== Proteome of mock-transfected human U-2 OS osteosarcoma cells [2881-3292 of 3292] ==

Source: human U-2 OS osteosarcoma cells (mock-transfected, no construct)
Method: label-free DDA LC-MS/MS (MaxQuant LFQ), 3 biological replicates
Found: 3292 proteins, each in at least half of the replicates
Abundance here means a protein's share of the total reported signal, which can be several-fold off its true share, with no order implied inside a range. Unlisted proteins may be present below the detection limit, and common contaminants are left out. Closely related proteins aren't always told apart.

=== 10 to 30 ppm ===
Acetoacetyl-CoA synthetase (AACS) [Q86V21]
Iron-sulfur clusters transporter ABCB7, mitochondrial (ABCB7) [O75027]
BRISC complex subunit Abraxas 2 (ABRAXAS2) [Q15018]
Short/branched chain specific acyl-CoA dehydrogenase, mitochondrial (ACADSB) [P45954]
Acylphosphatase-1 (ACYP1) [P07311]
Adenosine deaminase (ADA) [P00813]
N(4)-(beta-N-acetylglucosaminyl)-L-asparaginase (AGA) [P20933]
Succinate-semialdehyde dehydrogenase, mitochondrial (ALDH5A1) [P51649]
Anaphase-promoting complex subunit 5 (ANAPC5) [Q9UJX4]
Serine/threonine-protein phosphatase 6 regulatory ankyrin repeat subunit C (ANKRD52) [Q8NB46]
Annexin A8-like protein 1 (ANXA8L1/ANXA8) [Q5VT79]
AP-1 complex subunit sigma-2 (AP1S2) [P56377]
Arf-GAP with Rho-GAP domain, ANK repeat and PH domain-containing protein 1 (ARAP1) [Q96P48]
Brefeldin A-inhibited guanine nucleotide-exchange protein 1 (ARFGEF1) [Q9Y6D6]
Rho GTPase-activating protein 5 (ARHGAP5) [Q13017]
Rho guanine nucleotide exchange factor 1 (ARHGEF1) [Q92888]
Rho guanine nucleotide exchange factor 7 (ARHGEF7) [Q14155]
Armadillo repeat-containing X-linked protein 3 (ARMCX3) [Q9UH62]
Beta-arrestin-1 (ARRB1) [P49407]
Beta-arrestin-2 (ARRB2) [P32121]
Arylsulfatase A (ARSA) [P15289]
Tether containing UBX domain for GLUT4 (ASPSCR1) [Q9BZE9]
Calcium-transporting ATPase type 2C member 1 (ATP2C1) [P98194]
V-type proton ATPase subunit D (ATP6V1D) [Q9Y5K8]
Attractin (ATRN) [O75882]
Ataxin-2 (ATXN2) [Q99700]
B-cell receptor-associated protein 29 (BCAP29) [Q9UHQ4]
BCL2/adenovirus E1B 19 kDa protein-interacting protein 2 (BNIP2) [Q12982]
Biorientation of chromosomes in cell division protein 1-like 1 (BOD1L1) [Q8NFC6]
BolA-like protein 3 (BOLA3) [Q53S33]
Caspase-4 (CASP4/CASP5) [P49662]
E3 ubiquitin-protein ligase CBL (CBL) [P22681]
Coiled-coil domain-containing protein 25 (CCDC25) [Q86WR0]
Mitochondrial potassium channel (CCDC51) [Q96ER9]
Girdin (CCDC88A) [Q3V6T2]
Coiled-coil domain-containing protein 93 (CCDC93) [Q567U6]
CCN family member 1 (CCN1) [O00622]
Cell division cycle protein 16 homolog (CDC16) [Q13042]
Ubiquitin-conjugating enzyme E2 R1 (CDC34) [P49427]
Cell division control protein 45 homolog (CDC45) [O75419]
Cyclin-dependent kinase 4 (CDK4) [P11802]
Cyclin-dependent kinase 9 (CDK9) [P50750]
Threonylcarbamoyladenosine tRNA methylthiotransferase (CDKAL1) [Q5VV42]
Ceramide synthase 6 (CERS6) [Q6ZMG9]
MICOS complex subunit MIC25 (CHCHD6) [Q9BRQ6]
Chromodomain-helicase-DNA-binding protein 1 (CHD1) [O14646]
Chitinase domain-containing protein 1 (CHID1) [Q9BWS9]
Rab proteins geranylgeranyltransferase component A 1 (CHM) [P24386]
Charged multivesicular body protein 1b (CHMP1B) [Q7LBR1]
Charged multivesicular body protein 3 (CHMP3) [Q9Y3E7]
Charged multivesicular body protein 6 (CHMP6) [Q96FZ7]
Protein Churchill (CHURC1) [Q8WUH1]
CDGSH iron-sulfur domain-containing protein 3, mitochondrial (CISD3) [P0C7P0]
Ceroid-lipofuscinosis neuronal protein 6 (CLN6) [Q9NWW5]
Carboxymethylenebutenolidase homolog (CMBL) [Q96DG6]
Cytochrome c oxidase assembly factor 1 homolog (COA1) [Q9GZY4]
Coatomer subunit gamma-2 (COPG2) [Q9UBF2]
Ubiquinone biosynthesis monooxygenase COQ6, mitochondrial (COQ6) [Q9Y2Z9]
Coronin-1A (CORO1A) [P31146]
Carboxypeptidase D (CPD) [O75976]
Protein disulfide isomerase CRELD1 (CRELD1) [Q96HD1]
Casein kinase I isoform gamma-3 (CSNK1G3/CSNK1G2/CSNK1G1) [Q9Y6M4]
Chondroitin sulfate proteoglycan 4 (CSPG4) [Q6UVK1]
Cystathionine gamma-lyase (CTH) [P32929]
DENN domain-containing protein 10 (DENND10) [Q8TCE6]
Diacylglycerol O-acyltransferase 1 (DGAT1) [O75907]
Dehydrogenase/reductase SDR family member 11 (DHRS11) [Q6UWP2]
Disco-interacting protein 2 homolog B (DIP2B) [Q9P265]
ATP synthase subunit s, mitochondrial (DMAC2L) [Q99766]
DNA methyltransferase 1-associated protein 1 (DMAP1) [Q9NPF5]
DnaJ homolog subfamily B member 2 (DNAJB2) [P25686]
DnaJ homolog subfamily B member 6 (DNAJB6) [O75190]
DnaJ homolog subfamily C member 5 (DNAJC5) [Q9H3Z4]
UDP-N-acetylglucosamine--dolichyl-phosphate N-acetylglucosaminephosphotransferase (DPAGT1) [Q9H3H5]
Dipeptidyl peptidase 2 (DPP7) [Q9UHL4]
Protein Dr1 (DR1) [Q01658]
Dr1-associated corepressor (DRAP1) [Q14919]
Sister chromatid cohesion protein DCC1 (DSCC1) [Q9BVC3]
tRNA-dihydrouridine(20) synthase [NAD(P)+]-like (DUS2) [Q9NX74]
tRNA-dihydrouridine(47) synthase [NAD(P)(+)]-like (DUS3L) [Q96G46]
Dual specificity protein phosphatase 12 (DUSP12) [Q9UNI6]
Deoxyuridine 5'-triphosphate nucleotidohydrolase, mitochondrial (DUT) [P33316]
Cytoplasmic dynein 1 light intermediate chain 2 (DYNC1LI2) [O43237]
Enoyl-CoA delta isomerase 2 (ECI2) [O75521]
EH domain-binding protein 1 (EHBP1) [Q8NDI1]
Elongator complex protein 6 (ELP6) [Q0PNE2]
Echinoderm microtubule-associated protein-like 3 (EML3) [Q32P44]
Epithelial membrane protein 3 (EMP3) [P54852]
Epsin-1 (EPN1) [Q9Y6I3]
Epidermal growth factor receptor substrate 15-like 1 (EPS15L1) [Q9UBC2]
Extended synaptotagmin-2 (ESYT2) [A0FGR8]
Exocyst complex component 8 (EXOC8) [Q8IYI6]
Histone-lysine N-methyltransferase EZH2 (EZH2) [Q15910]
Protein FAM162A (FAM162A) [Q96A26]
Fanconi anemia group D2 protein (FANCD2) [Q9BXW9]
F-box only protein 21 (FBXO21) [O94952]
F-box/WD repeat-containing protein 11 (FBXW11/BTRC) [Q9UKB1]
Adrenodoxin, mitochondrial (FDX1) [P10109]
Ferrochelatase, mitochondrial (FECH) [P22830]
FK506-binding protein 15 (FKBP15) [Q5T1M5]
Flotillin-1 (FLOT1) [O75955]
Fos-related antigen 2 (FOSL2) [P15408]
Protein furry homolog-like (FRYL) [O94915]
Fibronectin type III and SPRY domain-containing protein 1 (FSD1) [Q9BTV5]
GA-binding protein alpha chain (GABPA) [Q06546]
Galactocerebrosidase (GALC) [P54803]
N-acetylgalactosamine-6-sulfatase (GALNS) [P34059]
Glutamine amidotransferase-like class 1 domain-containing protein 1 (GATD1) [Q8NB37]
Vitamin K-dependent gamma-carboxylase (GGCX) [P38435]
Glutathione hydrolase 7 (GGT7) [Q9UJ14]
GRB10-interacting GYF protein 2 (GIGYF2) [Q6Y7W6]
Glycolipid transfer protein (GLTP) [Q9NZD2]
Ganglioside GM2 activator (GM2A) [P17900]
Guanine nucleotide-binding protein G(i) subunit alpha-1 (GNAI1) [P63096]
Guanine nucleotide-binding protein G(o) subunit alpha (GNAO1) [P09471]
Bifunctional UDP-N-acetylglucosamine 2-epimerase/N-acetylmannosamine kinase (GNE) [Q9Y223]
Golgin subfamily A member 4 (GOLGA4) [Q13439]
G patch domain-containing protein 11 (GPATCH11) [Q8N954]
GPN-loop GTPase 1 (GPN1) [Q9HCN4]
Protein GPR107 (GPR107) [Q5VW38]
Beta-adrenergic receptor kinase 1 (GRK2) [P25098]
Glycogen synthase kinase-3 alpha (GSK3A) [P49840]
General transcription factor IIE subunit 1 (GTF2E1) [P29083]
GTP-binding protein 10 (GTPBP10) [A4D1E9]
Hydroxyacylglutathione hydrolase, mitochondrial (HAGH) [Q16775]
Holocytochrome c-type synthase (HCCS) [P53701]
Protein deacetylase HDAC6 (HDAC6) [Q9UBN7]
Methyltransferase HEMK2 (HEMK2) [Q9Y5N5]
Adenosine 5'-monophosphoramidase HINT3 (HINT3) [Q9NQE9]
Abasic site processing protein HMCES (HMCES) [Q96FZ2]
Histamine N-methyltransferase (HNMT) [P50135]
Hippocalcin-like protein 1 (HPCAL1) [P37235]
GTPase HRas (HRAS) [P01112]
Huntingtin-interacting protein K (HYPK) [Q9NX55]
Immunoglobulin-binding protein 1 (IGBP1) [P78318]
Integrator complex subunit 11 (INTS11) [Q5TA45]
Importin-8 (IPO8) [O15397]
Interferon regulatory factor 2-binding protein 2 (IRF2BP2) [Q7Z5L9]
Probable E3 ubiquitin-protein ligase IRF2BPL (IRF2BPL) [Q9H1B7]
Ubiquitin-like protein ISG15 (ISG15) [P05161]
E3 ubiquitin-protein ligase Itchy homolog (ITCH) [Q96J02]
Intersectin-1 (ITSN1) [Q15811]
Protein IWS1 homolog (IWS1) [Q96ST2]
Kinesin-like protein KIF21A (KIF21A) [Q7Z4S6]
Kinesin-like protein KIF2A (KIF2A) [O00139]
Kinesin-like protein KIF2C (KIF2C) [Q99661]
Kinesin-like protein KIF3A (KIF3A) [Q9Y496]
Kinesin-associated protein 3 (KIFAP3) [Q92845]
Kelch domain-containing protein 4 (KLHDC4) [Q8TBB5]
Kynurenine--oxoglutarate transaminase 1 (KYAT1) [Q16773]
Laminin subunit beta-3 (LAMB3) [Q13751]
Laminin subunit gamma-2 (LAMC2) [Q13753]
LIM domain-binding protein 1 (LDB1) [Q86U70]
Low-density lipoprotein receptor (LDLR) [P01130]
Galectin-related protein (LGALSL) [Q3ZCW2]
Leucyl-cystinyl aminopeptidase (LNPEP) [Q9UIQ6]
Lysyl oxidase homolog 2 (LOXL2) [Q9Y4K0]
Lysophospholipid acyltransferase 5 (LPCAT3) [Q6P1A2]
Volume-regulated anion channel subunit LRRC8A (LRRC8A) [Q8IWT6]
Volume-regulated anion channel subunit LRRC8E (LRRC8E) [Q6NSJ5]
U6 snRNA-associated Sm-like protein LSm3 (LSM3) [P62310]
Luc7-like protein 3 (LUC7L3) [O95232]
Leucine zipper protein 1 (LUZP1) [Q86V48]
Endoplasmic reticulum mannosyl-oligosaccharide 1,2-alpha-mannosidase (MAN1B1) [Q9UKM7]
Amine oxidase [flavin-containing] B (MAOB) [P27338]
Dual specificity mitogen-activated protein kinase kinase 3 (MAP2K3/MAP2K6) [P46734]
Mitogen-activated protein kinase kinase kinase 7 (MAP3K7) [O43318]
MAP7 domain-containing protein 1 (MAP7D1) [Q3KQU3]
Microtubule-associated protein RP/EB family member 2 (MAPRE2) [Q15555]
Microtubule-associated protein RP/EB family member 3 (MAPRE3) [Q9UPY8]
MARCKS-related protein (MARCKSL1) [P49006]
Serine/threonine-protein kinase MARK2 (MARK2) [Q7KZI7]
Nucleotidyltransferase MB21D2 (MB21D2) [Q8IYB1]
Membrane-bound glycerophospholipid O-acyltransferase 2 (MBOAT2) [Q6ZWT7]
Mediator of RNA polymerase II transcription subunit 15 (MED15) [Q96RN5]
Mediator of RNA polymerase II transcription subunit 23 (MED23) [Q9ULK4]
Melanotransferrin (MELTF) [P08582]
tRNA (guanine-N(7)-)-methyltransferase (METTL1) [Q9UBP6]
Lactadherin (MFGE8) [Q08431]
Mitofusin-2 (MFN2) [O95140]
Transport and Golgi organization protein 1 homolog (MIA3) [Q5JRA6]
Multiple inositol polyphosphate phosphatase 1 (MINPP1) [Q9UNW1]
Muskelin (MKLN1) [Q9UL63]
Protein ENL (MLLT1) [Q03111]
Target of rapamycin complex subunit LST8 (MLST8) [Q9BVC4]
ER membrane protein complex subunit 5 (MMGT1) [Q8N4V1]
DNA-3-methyladenine glycosylase (MPG) [P29372]
Mannose-6-phosphate isomerase (MPI) [P34949]
Myelin protein zero-like protein 1 (MPZL1) [O95297]
Large ribosomal subunit protein bL12m (MRPL12) [P52815]
Large ribosomal subunit protein uL22m (MRPL22) [Q9NWU5]
Large ribosomal subunit protein bL32m (MRPL32) [Q9BYC8]
Large ribosomal subunit protein bL34m (MRPL34) [Q9BQ48]
Small ribosomal subunit protein uS10m (MRPS10) [P82664]
Small ribosomal subunit protein uS11m (MRPS11) [P82912]
Small ribosomal subunit protein uS15m (MRPS15) [P82914]
Small ribosomal subunit protein bS18m (MRPS18C) [Q9Y3D5]
Methylsterol monooxygenase 1 (MSMO1) [Q15800]
Cytochrome c oxidase subunit 3 (MT-CO3) [P00414]
NADH-ubiquinone oxidoreductase chain 5 (MT-ND5) [P03915]
Phosphatidylinositol-3,5-bisphosphate 3-phosphatase MTMR6 (MTMR6) [Q9Y217]
Unconventional myosin-VI (MYO6) [Q9UM54]
N-alpha-acetyltransferase 20 (NAA20) [P61599]
NAD kinase 2, mitochondrial (NADK2) [Q4G0N4]
N-acylneuraminate-9-phosphatase (NANP) [Q8TBE9]
Asparaginyl-tRNA synthetase (NARS2) [Q96I59]
SH2/SH3 adapter protein NCK1 (NCK1) [P16333]
Cytoplasmic protein NCK2 (NCK2) [O43639]
Necdin (NDN) [Q99608]
NADH dehydrogenase [ubiquinone] 1 beta subcomplex subunit 7 (NDUFB7) [P17568]
NADH dehydrogenase [ubiquinone] iron-sulfur protein 4, mitochondrial (NDUFS4) [O43181]
Neurofilament light polypeptide (NEFL) [P07196]
Serine/threonine-protein kinase Nek7 (NEK7) [Q8TDX7]
Serine/threonine-protein kinase Nek9 (NEK9) [Q8TD19]
Negative elongation factor C/D (NELFCD) [Q8IXH7]
Negative elongation factor E (NELFE) [P18615]
NF-X1-type zinc finger protein NFXL1 (NFXL1) [Q6ZNB6]
Na(+)/H(+) exchange regulatory cofactor NHE-RF2 (NHERF2) [Q15599]
Nucleolar protein 16 (NOP16) [Q9Y3C1]
RNA-binding protein Nova-2 (NOVA2) [Q9UNW9]
NPC intracellular cholesterol transporter 1 (NPC1) [O15118]
Nuclear ubiquitous casein and cyclin-dependent kinase substrate 1 (NUCKS1) [Q9H1E3]
NudC domain-containing protein 2 (NUDCD2) [Q8WVJ2]
Nucleotide triphosphate diphosphatase NUDT15 (NUDT15) [Q9NV35]
Diphosphoinositol polyphosphate phosphohydrolase 1 (NUDT3) [O95989]
Nuclear pore complex protein Nup153 (NUP153) [P49790]
Nucleoporin p58/p45 (NUP58) [Q9BVL2]
2-oxoglutarate dehydrogenase-like, mitochondrial (OGDHL) [Q9ULD0]
5-oxoprolinase (OPLAH) [O14841]
Optineurin (OPTN) [Q96CV9]
Origin recognition complex subunit 5 (ORC5) [O43913]
Oxysterol-binding protein-related protein 3 (OSBPL3) [Q9H4L5]
P001_SHBLEstop_v2023
Protein PALS2 (PALS2) [Q9NZW5]
Partitioning defective 3 homolog (PARD3) [Q8TEW0]
Poly(A)-specific ribonuclease PARN (PARN) [O95453]
Protein mono-ADP-ribosyltransferase PARP4 (PARP4) [Q9UKK3]
Programmed cell death protein 2-like (PDCD2L) [Q9BRP1]
Pyruvate dehydrogenase protein X component, mitochondrial (PDHX) [O00330]
[Pyruvate dehydrogenase [acetyl-transferring]]-phosphatase 1, mitochondrial (PDP1) [Q9P0J1]
Astrocytic phosphoprotein PEA-15 (PEA15) [Q15121]
Peroxisomal membrane protein PEX14 (PEX14) [O75381]
Pleckstrin homology-like domain family B member 1 (PHLDB1) [Q86UU1]
GPI-anchor transamidase component PIGU (PIGU) [Q9H490]
Phosphatidylinositol 4-phosphate 3-kinase C2 domain-containing subunit alpha (PIK3C2A) [O00443]
Serine/threonine-protein kinase N2 (PKN2) [Q16513]
Xaa-Arg dipeptidase (PM20D2) [Q8IYS1]
Protein O-glucosyltransferase 1 (POGLUT1) [Q8NBL1]
DNA-directed RNA polymerase I subunit RPA43 (POLR1F) [Q3B726]
Inorganic pyrophosphatase 2, mitochondrial (PPA2) [Q9H2U2]
Liprin-alpha-1 (PPFIA1) [Q13136]
Protoporphyrinogen oxidase (PPOX) [P50336]
Serine/threonine-protein phosphatase 1 regulatory subunit 10 (PPP1R10) [Q96QC0]
Serine/threonine-protein phosphatase 4 regulatory subunit 1 (PPP4R1) [Q8TF05]
Serine/threonine-protein phosphatase 4 regulatory subunit 3B (PPP4R3B) [Q5MIZ7]
5'-AMP-activated protein kinase subunit beta-1 (PRKAB1) [Q9Y478]
cAMP-dependent protein kinase type II-beta regulatory subunit (PRKAR2B) [P31323]
Serine/threonine-protein kinase D2 (PRKD2) [Q9BZL6]
Mitochondrial ribonuclease P catalytic subunit (PRORP) [O15091]
Phosphatidylserine synthase 1 (PTDSS1) [P48651]
Peroxidasin homolog (PXDN) [Q92626]
Pyrroline-5-carboxylate reductase 3 (PYCR3) [Q53H96]
Partner of Y14 and mago (PYM1) [Q9BRP8]
Rab11 family-interacting protein 5 (RAB11FIP5) [Q9BXF6]
Ras-related protein Rab-12 (RAB12) [Q6IQ22]
Rab3 GTPase-activating protein non-catalytic subunit (RAB3GAP2) [Q9H2M9]
Ras-related protein Rab-6B (RAB6B) [Q9NRW1]
Geranylgeranyl transferase type-2 subunit alpha (RABGGTA) [Q92696]
Ras GTPase-activating protein 1 (RASA1) [P20936]
Probable RNA-binding protein 19 (RBM19) [Q9Y4C8]
Pre-mRNA-splicing factor RBM22 (RBM22) [Q9NW64]
RNA-binding protein 28 (RBM28) [Q9NW13]
RNA-binding protein 34 (RBM34) [P42696]
RNA-binding motif, single-stranded-interacting protein 2 (RBMS2) [Q15434]
Retinol dehydrogenase 14 (RDH14) [Q9HBH5]
Replication factor C subunit 1 (RFC1) [P35251]
Replication factor C subunit 2 (RFC2) [P35250]
Mitochondrial Rho GTPase 1 (RHOT1) [Q8IXI2]
Chaperone Ric-8A (RIC8A) [Q9NPQ8]
Ribosomal oxygenase 1 (RIOX1) [Q9H6W3]
Ribonuclease H2 subunit B (RNASEH2B) [Q5TBB1]
E3 ubiquitin-protein ligase RNF114 (RNF114) [Q9Y508]
E3 ubiquitin-protein ligase BRE1B (RNF40) [O75150]
Pseudouridylate synthase RPUSD2 (RPUSD2) [Q8IZ73]
Ras-related GTP-binding protein C (RRAGC) [Q9HB90]
Remodeling and spacing factor 1 (RSF1) [Q96T23]
NAD(P)H oxidoreductase RTN4IP1, mitochondrial (RTN4IP1) [Q8WWV3]
Retinoic acid receptor RXR-beta (RXRB) [P28702]
Deoxynucleoside triphosphate triphosphohydrolase SAMHD1 (SAMHD1) [Q9Y3Z3]
SAP30-binding protein (SAP30BP) [Q9UHR5]
Selenocysteine lyase (SCLY) [Q96I15]
Endophilin-A2 (SH3GL1) [Q99961]
Signal-induced proliferation-associated 1-like protein 1 (SIPA1L1) [O43166]
Solute carrier family 12 member 2 (SLC12A2) [P55011]
Peroxisomal membrane protein PMP34 (SLC25A17) [O43808]
Mitochondrial glutamate carrier 1 (SLC25A22) [Q9H936]
ADP/ATP translocase 1 (SLC25A4) [P12235]
Solute carrier family 2, facilitated glucose transporter member 3 (SLC2A3/SLC2A14) [P11169]
Adenosine 3'-phospho 5'-phosphosulfate transporter 1 (SLC35B2) [Q8TB61]
Solute carrier family 35 member E1 (SLC35E1) [Q96K37]
Zinc transporter SLC39A7 (SLC39A7) [Q92504]
Sodium-dependent multivitamin transporter (SLC5A6) [Q9Y289]
Cystine/glutamate transporter (SLC7A11) [Q9UPY5]
Mothers against decapentaplegic homolog 3 (SMAD3) [P84022]
Mothers against decapentaplegic homolog 4 (SMAD4) [Q13485]
SWI/SNF-related matrix-associated actin-dependent regulator of chromatin subfamily D member 1 (SMARCD1) [Q96GM5]
Survival of motor neuron-related-splicing factor 30 (SMNDC1) [O75940]
Beta-2-syntrophin (SNTB2) [Q13425]
Snurportin-1 (SNUPN) [O95149]
Sorting nexin-9 (SNX9) [Q9Y5X1]
Spermatogenesis-associated serine-rich protein 2 (SPATS2) [Q86XZ4]
Sequestosome-1 (SQSTM1) [Q13501]
SLIT-ROBO Rho GTPase-activating protein 2 (SRGAP2/SRGAP2B/SRGAP2C) [O75044]
Serine/arginine-rich splicing factor 5 (SRSF5) [Q13243]
Signal transducer and activator of transcription 6 (STAT6) [P42226]
Serine/threonine-protein kinase 10 (STK10) [O94804]
Spermatid perinuclear RNA-binding protein (STRBP) [Q96SI9]
Syntaxin-binding protein 3 (STXBP3) [O00186]
Surfeit locus protein 1 (SURF1) [Q15526]
Supervillin (SVIL) [O95425]
Threonine--tRNA ligase, mitochondrial (TARS2) [Q9BW92]
TBC1 domain family member 15 (TBC1D15) [Q8TC07]
TBC1 domain family member 24 (TBC1D24) [Q9ULP9]
TBC1 domain family member 4 (TBC1D4) [O60343]
Serine/threonine-protein kinase TBK1 (TBK1) [Q9UHD2]
TATA box-binding protein-like 1 (TBPL1) [P62380]
V-type proton ATPase 116 kDa subunit a 3 (TCIRG1) [Q13488]
Telomeric repeat-binding factor 2 (TERF2) [Q15554]
Transforming growth factor beta-1 proprotein (TGFB1) [P01137]
tRNA (32-2'-O)-methyltransferase regulator THADA (THADA) [Q6YHU6]
Probable tRNA(His) guanylyltransferase (THG1L) [Q9NWX6]
Mitochondrial import inner membrane translocase subunit Tim13 (TIMM13) [Q9Y5L4]
Serine/threonine-protein kinase tousled-like 2 (TLK2) [Q86UE8]
Transportin-2 (TNPO2) [O14787]
Tensin-1 (TNS1) [Q9HBL0]
Thiopurine S-methyltransferase (TPMT) [P51580]
Trafficking protein particle complex subunit 4 (TRAPPC4) [Q9Y296]
Tripartite motif-containing protein 26 (TRIM26) [Q12899]
E3 ubiquitin-protein ligase TRIM33 (TRIM33) [Q9UPN9]
E3 ubiquitin-protein ligase TRIM56 (TRIM56) [Q9BRZ2]
tRNA (guanine(27)-N(2))-dimethyltransferase (TRMT1L) [Q7Z2T5]
CCA tRNA nucleotidyltransferase 1, mitochondrial (TRNT1) [Q96Q11]
Tetratricopeptide repeat protein 27 (TTC27) [Q6P3X3]
TELO2-interacting protein 2 (TTI2) [Q6NXR4]
Alpha-tocopherol transfer protein-like (TTPAL) [Q9BTX7]
Tuftelin (TUFT1) [Q9NNX1]
Dolichyl-diphosphooligosaccharide--protein glycosyltransferase subunit TUSC3 (TUSC3) [Q13454]
Twisted gastrulation protein homolog 1 (TWSG1) [Q9GZX9]
Thioredoxin domain-containing protein 9 (TXNDC9) [O14530]
Uveal autoantigen with coiled-coil domains and ankyrin repeats (UACA) [Q9BZF9]
Ubiquitin-conjugating enzyme E2 G2 (UBE2G2) [P60604]
Ubiquitin-conjugating enzyme E2 S (UBE2S) [Q16763]
Ubiquitin-protein ligase E3A (UBE3A) [Q05086]
Ubiquilin-4 (UBQLN4) [Q9NRR5]
E3 ubiquitin-protein ligase UBR2 (UBR2) [Q8IWV8]
UBX domain-containing protein 4 (UBXN4) [Q92575]
Ubiquitin-conjugating enzyme E2 variant 3 (UEVLD) [Q8IX04]
2-hydroxyacylsphingosine 1-beta-galactosyltransferase (UGT8) [Q16880]
Ubiquinol-cytochrome c reductase complex assembly factor 1 (UQCC1) [Q9NVA1]
Vang-like protein 1 (VANGL1) [Q8TAA9]
Deubiquitinating protein VCPIP1 (VCPIP1) [Q96JH7]
Vacuolar protein-sorting-associated protein 25 (VPS25) [Q9BRG1]
Vacuolar protein sorting-associated protein 26B (VPS26B) [Q4G0F5]
Vacuolar protein sorting-associated protein 33A (VPS33A) [Q96AX1]
Vacuolar protein sorting-associated protein 33B (VPS33B) [Q9H267]
Vacuolar protein-sorting-associated protein 36 (VPS36) [Q86VN1]
Wings apart-like protein homolog (WAPL) [Q7Z5K2]
WD repeat-containing protein 13 (WDR13) [Q9H1Z4]
WD repeat domain phosphoinositide-interacting protein 3 (WDR45B) [Q5MNZ6]
Integrator complex assembly factor WDR73 (WDR73) [Q6P4I2]
WD repeat-containing protein 74 (WDR74) [Q6RFH5]
Serine/threonine-protein kinase WNK1 (WNK1) [Q9H4A3]
Telomerase Cajal body protein 1 (WRAP53) [Q9BUR4]
5'-3' exoribonuclease 1 (XRN1) [Q8IZH2]
Transcriptional repressor protein YY1 (YY1) [P25490]
Zinc finger CCCH domain-containing protein 7A (ZC3H7A) [Q8IWR0]
Zinc finger CCHC domain-containing protein 3 (ZCCHC3) [Q9NUD5]
Zinc finger MIZ domain-containing protein 1 (ZMIZ1/ZMIZ2) [Q9ULJ6]
MYND-type zinc finger-containing chromatin reader ZMYND8 (ZMYND8) [Q9ULU4]
Zinc finger protein 22 (ZNF22) [P17026]
Cytoplasmic 60S subunit biogenesis factor ZNF622 (ZNF622) [Q969S3]

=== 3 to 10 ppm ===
Ceramide transfer protein (CERT1) [Q9Y5P4]
Serine/threonine-protein kinase Chk1 (CHEK1) [O14757]
COMM domain-containing protein 10 (COMMD10) [Q9Y6G5]
CREB-binding protein (CREBBP) [Q92793]
Pre-mRNA-splicing factor CWC22 homolog (CWC22) [Q9HCG8]
Dephospho-CoA kinase domain-containing protein (DCAKD) [Q8WVC6]
Protein FAM76B (FAM76B) [Q5HYJ3]
FAD synthase (FLAD1) [Q8NFF5]
Heat shock factor protein 1 (HSF1) [Q00613]
Katanin p80 WD40 repeat-containing subunit B1 (KATNB1) [Q9BVA0]
Intermediate conductance calcium-activated potassium channel protein 4 (KCNN4) [O15554]
Melanoma-associated antigen D1 (MAGED1) [Q9Y5V3]
Alpha-1,3-mannosyl-glycoprotein 2-beta-N-acetylglucosaminyltransferase (MGAT1) [P26572]
Myotubularin-related protein 9 (MTMR9) [Q96QG7]
Histone-lysine N-methyltransferase NSD2 (NSD2) [O96028]
Programmed cell death protein 2 (PDCD2) [Q16342]
Phosphatidylinositol 3-kinase regulatory subunit alpha (PIK3R1) [P27986]
Type 1 phosphatidylinositol 4,5-bisphosphate 4-phosphatase (PIP4P1) [Q86T03]
Serine/threonine-protein kinase PLK1 (PLK1) [P53350]
DNA-directed RNA polymerase I subunit RPA34 (POLR1G) [O15446]
Plasminogen activator inhibitor 1 (SERPINE1) [P05121]
Vinexin (SORBS3) [O60504]
Serine/arginine-rich splicing factor 4 (SRSF4) [Q08170]
TRPM8 channel-associated factor 1 (TCAF1) [Q9Y4C2]
DNA topoisomerase 3-alpha (TOP3A) [Q13472]
Ubiquitin carboxyl-terminal hydrolase 19 (USP19) [O94966]
Vascular endothelial zinc finger 1 (VEZF1) [Q14119]
Protein yippee-like 5 (YPEL5) [P62699]
Zinc finger CCCH domain-containing protein 11A (ZC3H11A) [O75152]
Zinc finger CCCH domain-containing protein 14 (ZC3H14) [Q6PJT7]
Zinc finger TRAF-type-containing protein 1 (ZFTRAF1) [P0DTL6]